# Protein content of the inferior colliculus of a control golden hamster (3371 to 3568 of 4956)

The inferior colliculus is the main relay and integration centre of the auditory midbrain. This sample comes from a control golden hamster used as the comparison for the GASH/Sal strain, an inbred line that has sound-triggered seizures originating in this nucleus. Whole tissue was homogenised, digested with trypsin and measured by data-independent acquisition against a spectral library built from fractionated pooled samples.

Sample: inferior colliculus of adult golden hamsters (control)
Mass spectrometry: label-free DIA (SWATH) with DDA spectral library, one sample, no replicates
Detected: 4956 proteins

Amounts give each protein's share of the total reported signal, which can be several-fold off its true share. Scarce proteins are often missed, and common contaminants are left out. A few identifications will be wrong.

id	protein	amount (ppm)
LOC101828751	Spermatid perinuclear RNA-binding protein	4
Kit	Mast/stem cell growth factor receptor	4
Mrpl16	Large ribosomal subunit protein uL16m	4
Smyd5	Protein-lysine N-trimethyltransferase SMYD5	4
Usp8	Ubiquitin carboxyl-terminal hydrolase 8	4
Sntb1	Beta-1-syntrophin	4
Uap1	UDP-N-acetylhexosamine pyrophosphorylase	4
Wdr5	WD repeat-containing protein 5	4
Grik2	Glutamate receptor	4
Tm9sf2	Transmembrane 9 superfamily member	4
Uba5	Ubiquitin-like modifier-activating enzyme 5	4
A0A3Q0D7Y1		4
Ralgapb	Ral GTPase-activating protein subunit beta	4
Prkcd	protein kinase C	4
Cfap300	Cilia- and flagella-associated protein 300	3.9
A0A1U7RKM8		3.9
Clpx	ATP-dependent clpX-like chaperone, mitochondrial	3.9
Tmem229a	Transmembrane protein 229A	3.9
A0A1U7RJ09		3.9
A0A1U7RGM1		3.9
A0A1U7QYM9		3.9
Katnb1	Katanin p80 WD40 repeat-containing subunit B1	3.9
Mrpl43	Large ribosomal subunit protein mL43	3.9
Lclat1	Lysocardiolipin acyltransferase 1 isoform X1	3.9
A0A1U7QAA5		3.9
Hsd17b11	Estradiol 17-beta-dehydrogenase 11	3.9
A0A1U7RCD8		3.9
Cpsf7	Cleavage and polyadenylation specificity factor subunit 7	3.9
LOC101839185	28S ribosomal protein S28, mitochondrial	3.9
A0A3Q0CEZ0		3.9
Nup210	Nuclear pore membrane glycoprotein 210 isoform X1	3.9
Pten	Phosphatidylinositol 3,4,5-trisphosphate 3-phosphatase and dual-specificity protein phosphatase PTEN	3.9
Chac2	Gamma-glutamylcyclotransferase	3.9
Lrrc4c	Leucine-rich repeat-containing protein 4C	3.9
Bag2	BAG family molecular chaperone regulator 2	3.9
ITIH2	Inter-alpha-trypsin inhibitor heavy chain H2	3.9
Tmem178b	Transmembrane protein 178B isoform X1	3.9
A0A3Q0DEE9		3.9
S1pr1	Sphingosine 1-phosphate receptor 1	3.9
Pdap1	28 kDa heat- and acid-stable phosphoprotein	3.9
Cd14	Monocyte differentiation antigen CD14	3.9
Scg3	Secretogranin-3	3.9
Sncg	Gamma-synuclein	3.9
Kdm1a	Lysine-specific histone demethylase	3.9
Suco	SUN domain-containing ossification factor	3.8
A0A3Q0CGS7		3.8
Arhgap23	Rho GTPase-activating protein 23 isoform X5	3.8
Plin3	Perilipin	3.8
Jam3	Junctional adhesion molecule C	3.8
Aldh16a1	Aldehyde dehydrogenase family 16 member A1	3.8
Aldh1a2	Retinal dehydrogenase 2	3.8
L3hypdh	trans-L-3-hydroxyproline dehydratase	3.8
Nop56	Nucleolar protein 56	3.8
Fam120c	Constitutive coactivator of PPAR-gamma-like protein 2 isoform X1	3.8
Fmn2	Formin-2	3.8
A0A3Q0CR18		3.8
A0A3Q0CPK5		3.8
Paox	Peroxisomal N(1)-acetyl-spermine/spermidine oxidase isoform X1	3.8
Pdzd8	PDZ domain-containing protein 8	3.8
Sez6l	Seizure 6-like protein	3.8
Aass	Alpha-aminoadipic semialdehyde synthase, mitochondrial	3.8
A0A3Q0DDV6		3.8
Cacnb3	Voltage-dependent L-type calcium channel subunit beta-3	3.8
Plekhf1	Pleckstrin homology domain-containing family F member 1	3.7
LOC101829335	N-acetyltransferase 8-like	3.7
Smc3	Structural maintenance of chromosomes protein	3.7
Rps6ka5	Ribosomal protein S6 kinase	3.7
Adi1	Acireductone dioxygenase	3.7
Usp39	Ubiquitin carboxyl-terminal hydrolase 39	3.7
Rpa3	Replication protein A 14 kDa subunit	3.7
Mlf2	Myeloid leukemia factor 2	3.7
Ubqln4	Ubiquilin-4	3.7
A0A3Q0D5J1		3.7
A0A1U8BN37		3.7
A0A3Q0D7K9		3.7
Nop58	Nucleolar protein 58	3.7
Kiaa1671	Uncharacterized protein KIAA1671 homolog isoform X1	3.7
A0A3Q0CYR0		3.7
Ndufaf5	Arginine-hydroxylase NDUFAF5, mitochondrial	3.7
Slc25a44	Solute carrier family 25 member 44	3.7
Hnmt	Histamine N-methyltransferase	3.7
Mrpl38	Large ribosomal subunit protein mL38	3.7
A0A1U8CFT4		3.7
Scamp2	Secretory carrier-associated membrane protein	3.7
Ptpn5	protein-tyrosine-phosphatase	3.7
Rb1cc1	RB1-inducible coiled-coil protein 1	3.7
Camsap2	Calmodulin-regulated spectrin-associated protein 2 isoform X1	3.7
Mlst8	Target of rapamycin complex subunit LST8	3.7
Fubp3	Far upstream element-binding protein 3 isoform X1	3.7
Tbl1x	F-box-like/WD repeat-containing protein TBL1X isoform X2	3.7
Prex2	LOW QUALITY PROTEIN: phosphatidylinositol 3,4,5-trisphosphate-dependent Rac exchanger 2 protein	3.7
A0A1U7Q6G8		3.7
Rabgef1	Rab5 GDP/GTP exchange factor	3.7
Mrps10	Small ribosomal subunit protein uS10m	3.7
Abca2	ATP-binding cassette sub-family A member 2	3.6
A0A1U8CL78		3.6
A0A3Q0D1D1		3.6
Nudt16l1	Tudor-interacting repair regulator protein	3.6
A0A3Q0DC52		3.6
A0A1U7QXE9		3.6
Vars2	Valine--tRNA ligase, mitochondrial	3.6
Pdxdc1	Pyridoxal-dependent decarboxylase domain-containing protein 1	3.6
Pex5	Peroxisomal targeting signal 1 receptor	3.6
Cmtm5	CKLF-like MARVEL transmembrane domain-containing protein 5	3.6
A0A1U7QHE3		3.6
LOC101832562	F-box only protein 6	3.6
LOC101825988	Eukaryotic peptide chain release factor GTP-binding subunit ERF3B	3.6
A0A3Q0CZ26		3.6
Mrps2	Small ribosomal subunit protein uS2m	3.6
Ptrhd1	peptidyl-tRNA hydrolase	3.6
Bche	Carboxylic ester hydrolase	3.6
Trappc13	Trafficking protein particle complex subunit 13	3.6
Rrs1	Ribosome biogenesis regulatory protein	3.6
Atp6ap2	Renin receptor	3.6
A0A1U8BZC6		3.6
Chmp7	Charged multivesicular body protein 7	3.6
Acsf3	Malonate--CoA ligase ACSF3, mitochondrial isoform X1	3.6
Wdr11	WD repeat-containing protein 11	3.6
Slc25a33	Solute carrier family 25 member 33	3.6
Raph1	LOW QUALITY PROTEIN: ras-associated and pleckstrin homology domains-containing protein 1	3.6
Arhgef4	Rho guanine nucleotide exchange factor 4 isoform X3	3.6
Mtrex	Exosome RNA helicase MTR4	3.6
Kctd4	BTB/POZ domain-containing protein KCTD4	3.6
A0A1U7R6C9		3.6
Rtkn	Rhotekin isoform X1	3.6
LOC101843345	BRI3-binding protein isoform X1	3.6
Rnf40	E3 ubiquitin protein ligase	3.5
Ttc38	Tetratricopeptide repeat protein 38	3.5
A0A3Q0CX56		3.5
A0A1U8BKH8		3.5
Usp35	ubiquitinyl hydrolase 1	3.5
A0A3Q0D1E7		3.5
Tns1	Tensin-1 isoform X1	3.5
A0A3Q0CHW0		3.5
A0A3Q0CPA9		3.5
A0A1U8BVQ1		3.5
C4a	Complement C4-A isoform X2	3.5
Rab28	Ras-related protein Rab-28	3.5
A0A3Q0CRM9		3.5
Ciao2b	Cytosolic iron-sulfur assembly component 2B	3.5
Dagla	Diacylglycerol lipase-alpha	3.5
CUNH2orf72	Uncharacterized protein C2orf72 homolog isoform X1	3.5
Mindy1	Ubiquitin carboxyl-terminal hydrolase	3.5
A0A1U7R699		3.5
CUNH5orf51	UPF0600 protein C5orf51 homolog isoform X1	3.5
LOC101836059	Aflatoxin B1 aldehyde reductase member 3	3.5
A0A1U7RGI3		3.5
Sigmar1	Sigma non-opioid intracellular receptor 1	3.5
Chchd3	MICOS complex subunit MIC19 isoform X2	3.4
Slc8a3	Sodium/calcium exchanger 3 isoform X2	3.4
Ccdc88a	Girdin isoform X4	3.4
Elp6	Elongator complex protein 6	3.4
A0A1U8CHC5		3.4
Uck1	Uridine-cytidine kinase	3.4
Ppcs	Phosphopantothenate--cysteine ligase	3.4
Icam5	Intercellular adhesion molecule 1	3.4
Glrx2	Glutaredoxin-2, mitochondrial	3.4
DGKH	Diacylglycerol kinase eta	3.4
A0A1U7QYJ8		3.4
Lamtor2	Ragulator complex protein LAMTOR2	3.4
A0A3Q0CW39		3.4
Cog6	Conserved oligomeric Golgi complex subunit 6	3.4
Pde4d	Phosphodiesterase	3.4
Tcn2	Transcobalamin-2	3.4
Znf326	DBIRD complex subunit ZNF326	3.4
A0A1U7QCW0		3.4
Fam98a	Protein FAM98A isoform X1	3.4
Trmt5	tRNA (guanine(37)-N1)-methyltransferase	3.4
A0A1U7RJX1		3.3
Naa50	N-alpha-acetyltransferase 50	3.3
A0A1U7R7V3		3.3
Ripor1	Rho family-interacting cell polarization regulator 1	3.3
Vkorc1l1	vitamin-K-epoxide reductase (warfarin-sensitive)	3.3
Nrip2	Nuclear receptor-interacting protein 2 isoform X3	3.3
Arpin	Arpin	3.3
A0A3Q0CVY1		3.3
Umps	Uridine 5'-monophosphate synthase	3.3
Plekhb1	Pleckstrin homology domain-containing family B member 1 isoform X3	3.3
A0A3Q0D970		3.3
Ttpal	Alpha-tocopherol transfer protein-like isoform X1	3.3
Adcy2	adenylate cyclase	3.3
Mrpl50	Large ribosomal subunit protein mL50	3.3
Vps4a	vesicle-fusing ATPase	3.3
Mrpl53	Large ribosomal subunit protein mL53	3.3
Khk	Ketohexokinase	3.3
Kiaa1191	Putative monooxygenase p33MONOX	3.3
Bzw2	eIF5-mimic protein 1	3.3
Pigk	GPI-anchor transamidase	3.3
A0A1U7RIT9		3.3
Katnal1	Multifunctional fusion protein	3.2
Hpx	Hemopexin isoform X1	3.2
A0A3Q0CY98		3.2
A0A3Q0CU29		3.2
Tor1a	Torsin	3.2
Galk2	N-acetylgalactosamine kinase	3.2
Pcdh1	Protocadherin-1	3.2
A0A3Q0DB12		3.2
B2M	Beta-2-microglobulin	3.2